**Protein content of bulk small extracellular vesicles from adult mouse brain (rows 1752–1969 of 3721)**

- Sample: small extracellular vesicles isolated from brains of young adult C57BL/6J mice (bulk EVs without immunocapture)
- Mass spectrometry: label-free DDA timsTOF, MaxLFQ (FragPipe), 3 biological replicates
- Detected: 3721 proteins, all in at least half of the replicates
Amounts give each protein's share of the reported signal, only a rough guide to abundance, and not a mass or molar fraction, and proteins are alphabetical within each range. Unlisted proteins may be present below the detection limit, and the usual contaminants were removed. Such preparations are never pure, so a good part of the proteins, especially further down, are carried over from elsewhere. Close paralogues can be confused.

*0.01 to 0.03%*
Symbol	Protein id	Protein name
Aak1	Q3UHJ0	AP2-associated protein kinase 1
Abca2	P41234	ATP-binding cassette sub-family A member 2
Acox1	Q9R0H0	Peroxisomal acyl-coenzyme A oxidase 1
Adam23	Q9R1V7	Disintegrin and metalloproteinase domain-containing protein 23
Adam9	Q61072	Disintegrin and metalloproteinase domain-containing protein 9
Adcyap1r1	P70205	Pituitary adenylate cyclase-activating polypeptide type I receptor
Adss2	P46664	Adenylosuccinate synthetase isozyme 2
Agk	Q9ESW4	Acylglycerol kinase, mitochondrial
Aifm3	Q3TY86	Apoptosis-inducing factor 3
Akt2	Q60823	RAC-beta serine/threonine-protein kinase
Aldh3b1	Q80VQ0	Aldehyde dehydrogenase family 3 member B1
Alpl	P09242	Alkaline phosphatase, tissue-nonspecific isozyme
Ap1s1	P61967	AP-1 complex subunit sigma-1A
Apba1	B2RUJ5	Amyloid-beta A4 precursor protein-binding family A member 1
Arhgap26	Q6ZQ82	Rho GTPase-activating protein 26
Arl3	Q9WUL7	ADP-ribosylation factor-like protein 3
Atic	Q9CWJ9	Bifunctional purine biosynthesis protein ATIC
Atp13a1	Q9EPE9	Endoplasmic reticulum transmembrane helix translocase
Atp5mj	P56379	ATP synthase F(0) complex subunit j, mitochondrial
Atp5mk	Q78IK2	ATP synthase F(0) complex subunit k, mitochondrial
Atrnl1	Q6A051	Attractin-like protein 1
Bcas1	Q80YN3	Breast carcinoma-amplified sequence 1 homolog
Bdnf	P21237	Neurotrophic factor BDNF precursor form
Bet1	O35623	BET1 homolog
Brinp2	Q6DFY8	BMP/retinoic acid-inducible neural-specific protein 2
Brsk2	Q69Z98	Serine/threonine-protein kinase BRSK2
C1ql3	Q9ESN4	Complement C1q-like protein 3
C2cd4c	Q5HZI2	C2 calcium-dependent domain-containing protein 4C
C2cd5	Q7TPS5	C2 domain-containing protein 5
C3	P01027	Complement C3
Cadps2	Q8BYR5	Calcium-dependent secretion activator 2
Capn2	O08529	Calpain-2 catalytic subunit
Cat	P24270	Catalase
Ccn2	P29268	CCN family member 2
Cd38	P56528	ADP-ribosyl cyclase/cyclic ADP-ribose hydrolase 1
Cend1	Q9JKC6	Cell cycle exit and neuronal differentiation protein 1
Chid1	Q922Q9	Chitinase domain-containing protein 1
Ckap5	A2AGT5	Cytoskeleton-associated protein 5
Cldn10	Q9Z0S6	Claudin-10
Comt	O88587	Catechol O-methyltransferase
Copb2	O55029	Coatomer subunit beta'
Coq6	Q8R1S0	Ubiquinone biosynthesis monooxygenase COQ6, mitochondrial
Cox6b1	P56391	Cytochrome c oxidase subunit 6B1
Cox7a2	P48771	Cytochrome c oxidase subunit 7A2, mitochondrial
Crk	Q64010	Adapter molecule crk
Cs	Q9CZU6	Citrate synthase, mitochondrial
Csnk1g3	Q8C4X2	Casein kinase I isoform gamma-3
Cstb	Q62426	Cystatin-B
Ctdnep1	Q3TP92	CTD nuclear envelope phosphatase 1
Cul4b	A2A432	Cullin-4B
Cyb5r1	Q9DB73	NADH-cytochrome b5 reductase 1
Cyp4x1	Q6A152	Cytochrome P450 4X1
Cyp51a1	Q8K0C4	Lanosterol 14-alpha demethylase
Dctn4	Q8CBY8	Dynactin subunit 4
Dcun1d3	Q8K0V2	DCN1-like protein 3
Ddx6	P54823	Probable ATP-dependent RNA helicase DDX6
Dnaja1	P63037	DnaJ homolog subfamily A member 1
Dnajb11	Q99KV1	DnaJ homolog subfamily B member 11
Dnajc16	Q80TN4	DnaJ homolog subfamily C member 16
Dnajc3	Q91YW3	DnaJ homolog subfamily C member 3
Eif3a	P23116	Eukaryotic translation initiation factor 3 subunit A
Eif3l	Q8QZY1	Eukaryotic translation initiation factor 3 subunit L
Eif5a	P63242	Eukaryotic translation initiation factor 5A-1
Elob	P62869	Elongin-B
Enpp5	Q9EQG7	Ectonucleotide pyrophosphatase/phosphodiesterase family member 5
Epn1	Q80VP1	Epsin-1
Eps8	Q08509	Epidermal growth factor receptor kinase substrate 8
Ermn	Q5EBJ4	Ermin
Extl2	Q9ES89	Exostosin-like 2
Farsb	Q9WUA2	Phenylalanine--tRNA ligase beta subunit
Fgf12	P61329	Fibroblast growth factor 12
Fis1	Q9CQ92	Mitochondrial fission 1 protein
Gabra2	P26048	Gamma-aminobutyric acid receptor subunit alpha-2
Galnt16	Q9JJ61	Polypeptide N-acetylgalactosaminyltransferase 16
Gfus	P23591	GDP-L-fucose synthase
Glrx	Q9QUH0	Glutaredoxin-1
Gmppb	Q8BTZ7	Mannose-1-phosphate guanylyltransferase catalytic subunit beta
Gng10	Q9CXP8	Guanine nucleotide-binding protein G(I)/G(S)/G(O) subunit gamma-10
GOLGA7B	Q9D428	Golgin subfamily A member 7B
Gps1	Q99LD4	COP9 signalosome complex subunit 1
Gpx1	P11352	Glutathione peroxidase 1
Gramd1b	Q80TI0	Protein Aster-B
Gria4	Q9Z2W8	Glutamate receptor 4
Grm1	P97772	Metabotropic glutamate receptor 1
Gspt1	Q8R050	Eukaryotic peptide chain release factor GTP-binding subunit ERF3A
Guk1	Q64520	Guanylate kinase
Hadha	Q8BMS1	Trifunctional enzyme subunit alpha, mitochondrial
Hcn2	O88703	Potassium/sodium hyperpolarization-activated cyclic nucleotide-gated channel 2
Hectd3	Q3U487	E3 ubiquitin-protein ligase HECTD3
Hmgb1	P63158	High mobility group protein B1
Hnrnph1	O35737	Heterogeneous nuclear ribonucleoprotein H
Hnrnpu	Q8VEK3	Heterogeneous nuclear ribonucleoprotein U
Hsd11b1	P50172	11-beta-hydroxysteroid dehydrogenase 1
Huwe1	Q7TMY8	E3 ubiquitin-protein ligase HUWE1
Hycc2	Q8C729	Hyccin 2
Ide	Q9JHR7	Insulin-degrading enzyme
Igsf21	Q7TNR6	Immunoglobulin superfamily member 21
Ipo7	Q9EPL8	Importin-7
Iqgap1	Q9JKF1	Ras GTPase-activating-like protein IQGAP1
Itgb5	O70309	Integrin beta-5
Jam3	Q9D8B7	Junctional adhesion molecule C
Kcnab1	P63143	Voltage-gated potassium channel subunit beta-1
Kctd8	Q50H33	BTB/POZ domain-containing protein KCTD8
Kif21a	Q9QXL2	Kinesin-like protein KIF21A
Klc1	O88447	Kinesin light chain 1
Lasp1	Q61792	LIM and SH3 domain protein 1
Lhfpl4	Q5U4E0	LHFPL tetraspan subfamily member 4 protein
Lpgat1	Q91YX5	Acyl-CoA:lysophosphatidylglycerol acyltransferase 1
Lrrc8a	Q80WG5	Volume-regulated anion channel subunit LRRC8A
Lrrtm2	Q8BGA3	Leucine-rich repeat transmembrane neuronal protein 2
Ly6c1	P0CW02	Lymphocyte antigen 6C1
Magt1	Q9CQY5	Dolichyl-diphosphooligosaccharide--protein glycosyltransferase subunit MAGT1
Mapk3	Q63844	Mitogen-activated protein kinase 3
Mark1	Q8VHJ5	Serine/threonine-protein kinase MARK1
Mertk	Q60805	Tyrosine-protein kinase Mer
Mesd	Q9ERE7	LRP chaperone MESD
Mrpl37	Q921S7	Large ribosomal subunit protein mL37
Mrpl4	Q9DCU6	Large ribosomal subunit protein uL4m
Mrpl49	Q9CQ40	Large ribosomal subunit protein mL49
Mtch1	Q791T5	Mitochondrial carrier homolog 1
Mttp	O08601	Microsomal triglyceride transfer protein large subunit
Myo1e	E9Q634	Unconventional myosin-Ie
Nat8l	Q3UGX3	N-acetylaspartate synthetase
Naxd	Q9CZ42	ATP-dependent (S)-NAD(P)H-hydrate dehydratase
Nck1	Q99M51	SH2/SH3 adapter protein Nck1
Ndufa9	Q9DC69	NADH dehydrogenase [ubiquinone] 1 alpha subcomplex subunit 9, mitochondrial
Ndufb7	Q9CR61	NADH dehydrogenase [ubiquinone] 1 beta subcomplex subunit 7
Ndufb9	Q9CQJ8	NADH dehydrogenase [ubiquinone] 1 beta subcomplex subunit 9
Nenf	Q9CQ45	Neudesin
Nrcam	Q810U4	Neuronal cell adhesion molecule
Ntng2	Q8R4F1	Netrin-G2
Ogt	Q8CGY8	UDP-N-acetylglucosamine--peptide N-acetylglucosaminyltransferase 110 kDa subunit
Osbp	Q3B7Z2	Oxysterol-binding protein 1
Pacsin3	Q99JB8	Protein kinase C and casein kinase II substrate protein 3
Pals1	Q9JLB2	Protein PALS1
Pcca	Q91ZA3	Propionyl-CoA carboxylase alpha chain, mitochondrial
Pcmt1	P23506	Protein-L-isoaspartate(D-aspartate) O-methyltransferase
Pdhb	Q9D051	Pyruvate dehydrogenase E1 component subunit beta, mitochondrial
Pepd	Q11136	Xaa-Pro dipeptidase
Pfkfb2	P70265	6-phosphofructo-2-kinase/fructose-2,6-bisphosphatase 2
Phpt1	Q9DAK9	14 kDa phosphohistidine phosphatase
Pkp1	P97350	Plakophilin-1
Plat	P11214	Tissue-type plasminogen activator
Plbd2	Q3TCN2	Putative phospholipase B-like 2
Plcl2	Q8K394	Inactive phospholipase C-like protein 2
Pnp	P23492	Purine nucleoside phosphorylase
Polr2a	P08775	DNA-directed RNA polymerase II subunit RPB1
Pon2	Q62086	Serum paraoxonase/arylesterase 2
Ppp2r5a	Q6PD03	Serine/threonine-protein phosphatase 2A 56 kDa regulatory subunit alpha isoform
Prkaa2	Q8BRK8	5'-AMP-activated protein kinase catalytic subunit alpha-2
Prmt1	Q9JIF0	Protein arginine N-methyltransferase 1
Prrt3	Q6PE13	Proline-rich transmembrane protein 3
Prxl2b	Q9DB60	Prostamide/prostaglandin F synthase
Psmc4	P54775	26S proteasome regulatory subunit 6B
Psmd14	O35593	26S proteasome non-ATPase regulatory subunit 14
Ptgfrn	Q9WV91	Prostaglandin F2 receptor negative regulator
Ptk7	Q8BKG3	Inactive tyrosine-protein kinase 7
Rab23	P35288	Ras-related protein Rab-23
Rab24	P35290	Ras-related protein Rab-24
Rabggtb	P53612	Geranylgeranyl transferase type-2 subunit beta
Ranbp1	P34022	Ran-specific GTPase-activating protein
Rapgef2	Q8CHG7	Rap guanine nucleotide exchange factor 2
Rars1	Q9D0I9	Arginine--tRNA ligase, cytoplasmic
Rasa3	Q60790	Ras GTPase-activating protein 3
Reep2	Q8VCD6	Receptor expression-enhancing protein 2
Rhof	Q8BYP3	Rho-related GTP-binding protein RhoF
Ric8a	Q3TIR3	Chaperone Ric-8A
Rnmt	Q9D0L8	mRNA cap guanine-N(7) methyltransferase
Rpl10	Q6ZWV3	Large ribosomal subunit protein uL16
Ruvbl1	P60122	RuvB-like 1
S100a10	P08207	Protein S100-A10
S100a11	P50543	Protein S100-A11
Scp2	P32020	Sterol carrier protein 2
Sdhb	Q9CQA3	Succinate dehydrogenase [ubiquinone] iron-sulfur subunit, mitochondrial
Sec11c	Q9D8V7	Signal peptidase complex catalytic subunit SEC11C
Sec23ip	Q6NZC7	SEC23-interacting protein
Sec31a	Q3UPL0	Protein transport protein Sec31A
Sema4a	Q62178	Semaphorin-4A
Sfxn5	Q925N0	Sideroflexin-5
Sh3glb2	Q8R3V5	Endophilin-B2
Sidt2	Q8CIF6	SID1 transmembrane family member 2
Slc24a4	Q8CGQ8	Sodium/potassium/calcium exchanger 4
Slc30a5	Q8R4H9	Proton-coupled zinc antiporter SLC30A5
Slc5a7	Q8BGY9	High affinity choline transporter 1
Slk	O54988	STE20-like serine/threonine-protein kinase
Snrpb	P27048	Small nuclear ribonucleoprotein-associated protein B
Spcs3	Q6ZWQ7	Signal peptidase complex subunit 3
St3gal5	O88829	Lactosylceramide alpha-2,3-sialyltransferase
Stard10	Q9JMD3	START domain-containing protein 10
Stk24	Q99KH8	Serine/threonine-protein kinase 24
Stub1	Q9WUD1	E3 ubiquitin-protein ligase CHIP
Sugt1	Q9CX34	Protein SGT1 homolog
Tars1	Q9D0R2	Threonine--tRNA ligase 1, cytoplasmic
Tbc1d17	Q8BYH7	TBC1 domain family member 17
Tbcd	Q8BYA0	Tubulin-specific chaperone D
Thg1l	Q9CY52	Probable tRNA(His) guanylyltransferase
Tm9sf2	P58021	Transmembrane 9 superfamily member 2
Tmem106b	Q80X71	Transmembrane protein 106B
Tmem151a	Q6GQT5	Transmembrane protein 151A
Tmem87b	Q8BKU8	Transmembrane protein 87B
Tnr	Q8BYI9	Tenascin-R
Tomm34	Q9CYG7	Mitochondrial import receptor subunit TOM34
Tor1aip1	Q921T2	Torsin-1A-interacting protein 1
Tpd52	Q62393	Tumor protein D52
Trim2	Q9ESN6	Tripartite motif-containing protein 2
Twf2	Q9Z0P5	Twinfilin-2
Txndc5	Q91W90	Thioredoxin domain-containing protein 5
Ubxn6	Q99PL6	UBX domain-containing protein 6
Uqcrc1	Q9CZ13	Cytochrome b-c1 complex subunit 1, mitochondrial
Uqcrfs1	Q9CR68	Cytochrome b-c1 complex subunit Rieske, mitochondrial
Vbp1	P61759	Prefoldin subunit 3
Vldlr	P98156	Very low-density lipoprotein receptor
Vps26b	Q8C0E2	Vacuolar protein sorting-associated protein 26B
Vps45	P97390	Vacuolar protein sorting-associated protein 45
Vps50	Q8CI71	Syndetin
Vps53	Q8CCB4	Vacuolar protein sorting-associated protein 53 homolog
Wasf3	Q8VHI6	Actin-binding protein WASF3
Xkr4	Q5GH67	XK-related protein 4